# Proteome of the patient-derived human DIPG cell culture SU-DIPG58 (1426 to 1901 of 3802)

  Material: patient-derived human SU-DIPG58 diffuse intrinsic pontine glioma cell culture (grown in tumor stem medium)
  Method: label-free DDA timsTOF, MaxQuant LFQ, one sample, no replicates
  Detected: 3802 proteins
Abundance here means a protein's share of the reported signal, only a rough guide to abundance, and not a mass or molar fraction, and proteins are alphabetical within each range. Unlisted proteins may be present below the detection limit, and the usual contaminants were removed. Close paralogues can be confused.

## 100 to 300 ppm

| symbol | protein id |
| --- | --- |
| ABCB6 | Q9NP58 |
| ABCE1 | P61221 |
| ABHD12 | Q8N2K0 |
| ABHD14B | Q96IU4 |
| ACAD10 | Q6JQN1 |
| ACSS1 | Q9NUB1 |
| ADPGK | Q9BRR6 |
| AK1 | P00568 |
| ALDH5A1 | P51649 |
| ALG12 | Q9BV10 |
| ARHGEF2 | Q92974 |
| ARPC5 | O15511 |
| ATP1B2 | P14415 |
| ATP6V1E1 | P36543 |
| ATP6V1G2 | O95670 |
| BCAT1 | P54687 |
| BLVRB | P30043 |
| BPHL | Q86WA6 |
| BROX | Q5VW32 |
| BTF3L4 | Q96K17 |
| CA5B | Q9Y2D0 |
| CADM1 | Q9BY67 |
| CAPG | P40121 |
| CAPRIN1 | Q14444 |
| CARMIL1 | Q5VZK9 |
| CASK | O14936 |
| CCAR1 | Q8IX12 |
| CCDC134 | Q9H6E4 |
| CDC5L | Q99459 |
| CDV3 | Q9UKY7 |
| CETN2 | P41208 |
| CHAMP1 | Q96JM3 |
| CHCHD3 | Q9NX63 |
| CHDH | Q8NE62 |
| CIRBP | Q14011 |
| CLNS1A | P54105 |
| CLPTM1L | Q96KA5 |
| COPS8 | Q99627 |
| COPZ1 | P61923 |
| COQ6 | Q9Y2Z9 |
| COX20 | Q5RI15 |
| COX6B1 | P14854 |
| COX6C | P09669 |
| CPSF6 | Q16630 |
| CPSF7 | Q8N684 |
| CPT2 | P23786 |
| CSK | P41240 |
| CSRP1 | P21291 |
| CSRP2 | Q16527 |
| CST3 | P01034 |
| CTNNB1 | P35222 |
| CTTN | Q14247 |
| CYB5B | O43169 |
| DDAH2 | O95865 |
| DDX18 | Q9NVP1 |
| DDX23 | Q9BUQ8 |
| DDX42 | Q86XP3 |
| DLG1 | Q12959 |
| DNAJB11 | Q9UBS4 |
| DNPH1 | O43598 |
| DYNLRB1/DYNLRB2 | Q9NP97 |
| EEF1A2 | Q05639 |
| EHD1 | Q9H4M9 |
| EIF2A | Q9BY44 |
| EIF2B4 | Q9UI10 |
| EIF4B | P23588 |
| EIF4E2 | O60573 |
| ELOB | Q15370 |
| EMC1 | Q8N766 |
| ERLIN1 | O75477 |
| EXOSC10 | Q01780 |
| EXOSC2 | Q13868 |
| FAHD1 | Q6P587 |
| FAM136A | Q96C01 |
| FAM98A | Q8NCA5 |
| FAM98B | Q52LJ0 |
| FARP1 | Q9Y4F1 |
| FERMT2 | Q96AC1 |
| FKBP8 | Q14318 |
| GALK1 | P51570 |
| GAMT | Q14353 |
| GCDH | Q92947 |
| GLDC | P23378 |
| GNL1 | P36915 |
| GPR89B/GPR89A | P0CG08 |
| GRSF1 | Q12849 |
| GSS | P48637 |
| GUK1 | Q16774 |
| GYS1 | P13807 |
| HDAC1 | Q13547 |
| HDGFL2 | Q7Z4V5 |
| HDHD3 | Q9BSH5 |
| HK2 | P52789 |
| HMGB3 | O15347 |
| HNRNPA3 | P51991 |
| HNRNPH3 | P31942 |
| IAH1 | Q2TAA2 |
| IGF2R | P11717 |
| ITPA | Q9BY32 |
| KDM1A | O60341 |
| KDSR | Q06136 |
| KIF5B | P33176 |
| L3HYPDH | Q96EM0 |
| LRP1 | Q07954 |
| LSM5 | Q9Y4Y9 |
| LUC7L | Q9NQ29 |
| MAGED2 | Q9UNF1 |
| MAGT1 | Q9H0U3 |
| MICOS13 | Q5XKP0 |
| MOV10 | Q9HCE1 |
| MPI | P34949 |
| MRPL1 | Q9BYD6 |
| MRPL19 | P49406 |
| MRPL21 | Q7Z2W9 |
| MRPL49 | Q13405 |
| MRPS7 | Q9Y2R9 |
| MSH6 | P52701 |
| NAA15 | Q9BXJ9 |
| NAPRT | Q6XQN6 |
| NCKAP1 | Q9Y2A7 |
| NDUFA4 | O00483 |
| NDUFAF2 | Q8N183 |
| NDUFC2/NDUFC2-KCTD14 | O95298 |
| NELFE | P18615 |
| NIPSNAP3A | Q9UFN0 |
| NIT1 | Q86X76 |
| NOP2 | P46087 |
| NPLOC4 | Q8TAT6 |
| NT5C | Q8TCD5 |
| NUCB1 | Q02818 |
| NUP160 | Q12769 |
| NUP35 | Q8NFH5 |
| OSBP | P22059 |
| P3H4 | Q92791 |
| PAFAH1B1 | P43034 |
| PCYOX1L | Q8NBM8 |
| PDLIM3 | Q53GG5 |
| PDP1 | Q9P0J1 |
| PDXDC1 | Q6P996 |
| PDXK | O00764 |
| PEF1 | Q9UBV8 |
| PHPT1 | Q9NRX4 |
| PIGK | Q92643 |
| PLBD2 | Q8NHP8 |
| PMPCA | Q10713 |
| POLDIP2 | Q9Y2S7 |
| PPM1A | P35813 |
| PPME1 | Q9Y570 |
| PPP3CA | Q08209 |
| PRORP | O15091 |
| PRPF31 | Q8WWY3 |
| PRPSAP1 | Q14558 |
| PTK2B | Q14289 |
| RAB35 | Q15286 |
| RAE1 | P78406 |
| RALB | P11234 |
| RBFOX2 | O43251 |
| RLBP1 | P12271 |
| RTN1 | Q16799 |
| SACM1L | Q9NTJ5 |
| SARS2 | Q9NP81 |
| SART3 | Q15020 |
| SCFD1 | Q8WVM8 |
| SDCBP | O00560 |
| SEPHS1 | P49903 |
| SGSH | P51688 |
| SKIC2 | Q15477 |
| SLC26A2 | P50443 |
| SMU1 | Q2TAY7 |
| SNRNP40 | Q96DI7 |
| SNRPB2 | P08579 |
| SPCS1 | Q9Y6A9 |
| SPCS3 | P61009 |
| SPNS1 | Q9H2V7 |
| SQSTM1 | Q13501 |
| STIM1 | Q13586 |
| STUB1 | Q9UNE7 |
| SYNGR1 | O43759 |
| TCERG1 | O14776 |
| TFG | Q92734 |
| THOP1 | P52888 |
| THUMPD1 | Q9NXG2 |
| THY1 | P04216 |
| TIMM50 | Q3ZCQ8 |
| TRIM25 | Q14258 |
| TRMT6 | Q9UJA5 |
| TSN | Q15631 |
| UCHL3 | P15374 |
| UCHL5 | Q9Y5K5 |
| VAC14 | Q08AM6 |
| VASP | P50552 |
| VAV2 | P52735 |
| VPS4B | O75351 |
| VWA8 | A3KMH1 |
| WBP11 | Q9Y2W2 |
| WDR36 | Q8NI36 |
| XRN2 | Q9H0D6 |
| YKT6 | O15498 |
| YLPM1 | P49750 |
| ZFPL1 | O95159 |

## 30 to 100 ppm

| symbol | accession |
| --- | --- |
| AASDHPPT | Q9NRN7 |
| ABCB7 | O75027 |
| ABCF2 | Q9UG63 |
| ABHD11 | Q8NFV4 |
| ABI2 | Q9NYB9 |
| ACIN1 | Q9UKV3 |
| ACP2 | P11117 |
| ACP6 | Q9NPH0 |
| ACYP1 | P07311 |
| ADK | P55263 |
| ADNP | Q9H2P0 |
| ADPRS | Q9NX46 |
| AFG3L2 | Q9Y4W6 |
| AGL | P35573 |
| AIP | O00170 |
| ALAD | P13716 |
| ALCAM | Q13740 |
| ANKH | Q9HCJ1 |
| AP1M1 | Q9BXS5 |
| AP2A1 | O95782 |
| AP2A2 | O94973 |
| AP3B1 | O00203 |
| ARF4 | P18085 |
| ARHGAP1 | Q07960 |
| ARID1A | O14497 |
| ARL1 | P40616 |
| ARL8B | Q9NVJ2 |
| ARPC1A | Q92747 |
| ATP13A1 | Q9HD20 |
| ATP5F1D | P30049 |
| BCLAF1 | Q9NYF8 |
| BRAF | P15056 |
| BZW2 | Q9Y6E2 |
| C11orf54 | Q9H0W9 |
| CA9 | Q16790 |
| CBR3 | O75828 |
| CD59 | P13987 |
| CDC73 | Q6P1J9 |
| CDK5 | Q00535 |
| CDS2 | O95674 |
| CELF1 | Q92879 |
| CHMP5 | Q9NZZ3 |
| CHORDC1 | Q9UHD1 |
| CKAP5 | Q14008 |
| CLPTM1 | O96005 |
| CMBL | Q96DG6 |
| CNN2 | Q99439 |
| CNOT1 | A5YKK6 |
| COASY | Q13057 |
| COL6A3 | P12111 |
| COLGALT2 | Q8IYK4 |
| COPE | O14579 |
| COPS5 | Q92905 |
| CORO1B | Q9BR76 |
| CORO2B | Q9UQ03 |
| CSDE1 | O75534 |
| CTBP2 | P56545 |
| DCAKD | Q8WVC6 |
| DCUN1D1 | Q96GG9 |
| DDRGK1 | Q96HY6 |
| DDX47 | Q9H0S4 |
| DFFA | O00273 |
| DGLUCY | Q7Z3D6 |
| DHODH | Q02127 |
| DHPS | P49366 |
| DHRS7 | Q9Y394 |
| DIAPH1 | O60610 |
| DNAJC11 | Q9NVH1 |
| DNM1L | O00429 |
| DNM3 | Q9UQ16 |
| DOCK7 | Q96N67 |
| DTYMK | P23919 |
| EBNA1BP2 | Q99848 |
| ECHDC3 | Q96DC8 |
| ECI2 | O75521 |
| ECPAS | Q5VYK3 |
| EIF2AK2 | P19525 |
| EIF2B1 | Q14232 |
| EIF2B5 | Q13144 |
| EIF3H | O15372 |
| ELAC2 | Q9BQ52 |
| ELP1 | O95163 |
| EMC2 | Q15006 |
| EMC3 | Q9P0I2 |
| ESYT2 | A0FGR8 |
| ETHE1 | O95571 |
| EXOSC3 | Q9NQT5 |
| EXOSC6 | Q5RKV6 |
| FAF2 | Q96CS3 |
| FAM114A1 | Q8IWE2 |
| FDXR | P22570 |
| FKBP14 | Q9NWM8 |
| FUT8 | Q9BYC5 |
| GAPVD1 | Q14C86 |
| GCAT | O75600 |
| GGCT | O75223 |
| GGCX | P38435 |
| GMPR2 | Q9P2T1 |
| GNAS | Q5JWF2 |
| GPX7 | Q96SL4 |
| GTF2F1 | P35269 |
| GTPBP1 | O00178 |
| H1-5 | P16401 |
| HIKESHI | Q53FT3 |
| HIP1R | O75146 |
| HLA-A | P04439 |
| HMGN5 | P82970 |
| HNRNPLL | Q8WVV9 |
| HNRNPUL2 | Q1KMD3 |
| HSD17B11 | Q8NBQ5 |
| INPPL1 | O15357 |
| IRF2BP1 | Q8IU81 |
| ITGA3 | P26006 |
| ITPR3 | Q14573 |
| IVD | P26440 |
| IWS1 | Q96ST2 |
| JPT2 | Q9H910 |
| KGD4 | P82909 |
| KIF21A | Q7Z4S6 |
| KPNA2 | P52292 |
| LAMA4 | Q16363 |
| LAMA5 | O15230 |
| LASP1 | Q14847 |
| LIN7A | O14910 |
| LMF2 | Q9BU23 |
| LRRFIP1 | Q32MZ4 |
| LSM12 | Q3MHD2 |
| LSM8 | O95777 |
| LYPLAL1 | Q5VWZ2 |
| MAP1LC3B/MAP1LC3B2 | Q9GZQ8 |
| MAVS | Q7Z434 |
| MBNL1 | Q9NR56 |
| ME1 | P48163 |
| MEST | Q5EB52 |
| MGME1 | Q9BQP7 |
| MON2 | Q7Z3U7 |
| MRPL20 | Q9BYC9 |
| MRPL53 | Q96EL3 |
| MRPL9 | Q9BYD2 |
| MRPS2 | Q9Y399 |
| MRPS22 | P82650 |
| MRPS25 | P82663 |
| MRPS26 | Q9BYN8 |
| MRPS31 | Q92665 |
| MRPS34 | P82930 |
| MSMO1 | Q15800 |
| MT2A/MT1M/MT1E/… | P02795 |
| MTARC1 | Q5VT66 |
| MTARC2 | Q969Z3 |
| MTHFD1L | Q6UB35 |
| NAE1 | Q13564 |
| NARS2 | Q96I59 |
| NCBP1 | Q09161 |
| NDC1 | Q9BTX1 |
| NDUFAF3 | Q9BU61 |
| NDUFB7 | P17568 |
| NFIA | Q12857 |
| NFS1 | Q9Y697 |
| NSDHL | Q15738 |
| NSFL1C | Q9UNZ2 |
| NUDT3 | O95989 |
| NUP153 | P49790 |
| NUP188 | Q5SRE5 |
| NUP43 | Q8NFH3 |
| NUP62 | P37198 |
| OXSR1 | O95747 |
| PANK4 | Q9NVE7 |
| PAPOLA | P51003 |
| PCCA | P05165 |
| PDCD5 | O14737 |
| PDS5A | Q29RF7 |
| PEA15 | Q15121 |
| PFDN6 | O15212 |
| PGAM5 | Q96HS1 |
| PGM2L1 | Q6PCE3 |
| PIN1 | Q13526 |
| PITPNA | Q00169 |
| PITRM1 | Q5JRX3 |
| PLA2G15 | Q8NCC3 |
| PLD3 | Q8IV08 |
| POGZ | Q7Z3K3 |
| POLG2 | Q9UHN1 |
| POLR1A | O95602 |
| POP1 | Q99575 |
| PPAT | Q06203 |
| PPFIBP1 | Q86W92 |
| PPP1R7 | Q15435 |
| PPP5C | P53041 |
| PRAF2 | O60831 |
| PRKACA | P17612 |
| PRPF3 | O43395 |
| PRRC2A | P48634 |
| PSAP | P07602 |
| PSMB6 | P28072 |
| PTCD3 | Q96EY7 |
| PTDSS2 | Q9BVG9 |
| PTGIS | Q16647 |
| PTGR2 | Q8N8N7 |
| PTPRZ1 | P23471 |
| PUS1 | Q9Y606 |
| PUS7 | Q96PZ0 |
| PWP2 | Q15269 |
| PXN | P49023 |
| RAD21 | O60216 |
| RAVER1 | Q8IY67 |
| RBM12 | Q9NTZ6 |
| RBM3 | P98179 |
| RDX | P35241 |
| RER1 | O15258 |
| RFC5 | P40937 |
| RNMT | O43148 |
| RPRD2 | Q5VT52 |
| RSRC2 | Q7L4I2 |
| S100A1 | P23297 |
| SAP130 | Q9H0E3 |
| SART1 | O43290 |
| SBDS | Q9Y3A5 |
| SCAF8 | Q9UPN6 |
| SDF2L1 | Q9HCN8 |
| SDF4 | Q9BRK5 |
| SEC24A | O95486 |
| SEL1L | Q9UBV2 |
| SELENOH | Q8IZQ5 |
| SH3KBP1 | Q96B97 |
| SIGMAR1 | Q99720 |
| SKIC8 | Q9GZS3 |
| SLC25A15 | Q9Y619 |
| SLC25A25 | Q6KCM7 |
| SLC33A1 | O00400 |
| SLC35B2 | Q8TB61 |
| SMARCA5 | O60264 |
| SMARCB1 | Q12824 |
| SMARCC2 | Q8TAQ2 |
| SMARCE1 | Q969G3 |
| SMCHD1 | A6NHR9 |
| SMPD4 | Q9NXE4 |
| SMS | P52788 |
| SNRNP27 | Q8WVK2 |
| SNX9 | Q9Y5X1 |
| SOX10 | P56693 |
| SPR | P35270 |
| SRP19 | P09132 |
| SRSF10 | O75494 |
| STAT1 | P42224 |
| STK26 | Q9P289 |
| SUCLA2 | Q9P2R7 |
| SUMO1 | P63165 |
| SYMPK | Q92797 |
| TACO1 | Q9BSH4 |
| TAMM41 | Q96BW9 |
| TBRG4 | Q969Z0 |
| TERF2IP | Q9NYB0 |
| TEX10 | Q9NXF1 |
| TMEM214 | Q6NUQ4 |
| TMEM68 | Q96MH6 |
| TMEM70 | Q9BUB7 |
| TNKS1BP1 | Q9C0C2 |
| TNPO3 | Q9Y5L0 |
| TOM1 | O60784 |
| TPP2 | P29144 |
| TSNAX | Q99598 |
| TUBG1/TUBG2 | P23258 |
| TXNIP | Q9H3M7 |
| UBE2V2 | Q15819 |
| UFM1 | P61960 |
| UMPS | P11172 |
| UPF1 | Q92900 |
| UROD | P06132 |
| USP10 | Q14694 |
| USP39 | Q53GS9 |
| USP9X | Q93008 |
| UXT | Q9UBK9 |
| WTAP | Q15007 |
| XPO5 | Q9HAV4 |
| XXYLT1 | Q8NBI6 |
| ZC3HAV1 | Q7Z2W4 |